ALOX15, Polyunsaturated fatty acid lipoxygenase ALOX15 in Sus scrofa

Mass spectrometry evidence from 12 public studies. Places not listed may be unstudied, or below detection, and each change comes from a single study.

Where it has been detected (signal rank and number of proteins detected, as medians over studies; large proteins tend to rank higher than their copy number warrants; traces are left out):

airway leukocytes — #210 of 2400 (1 study)
lung — #340 of 4600 (1 study)
small intestine submucosa — #550 of 1300 (1 study)
peripheral blood mononuclear cells — #810 of 2800 (1 study)
adenohypophysis — #840 of 2600 (1 study)
jejunum — #600 of 1300 (1 study)
left atrium — #1400 of 5200 (1 study)
jejunum (Sus scrofa domesticus with Porcine epidemic diarrhea virus) — #800 of 1300 (1 study)
lung upper lobe — #1300 of 2900 (1 study)
ileum — #1400 of 3300 (1 study)
lung — #1600 of 4200 (2 studies, 1100 to 2200)
right atrium — #2000 of 5200 (1 study)
pituitary gland — #2400 of 6400 (1 study)
lung lower lobe — #1700 of 3200 (1 study)

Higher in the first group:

backfat of Ningxiang barrow pigs | 360 days vs 60 days of age | 1.7× (n=3)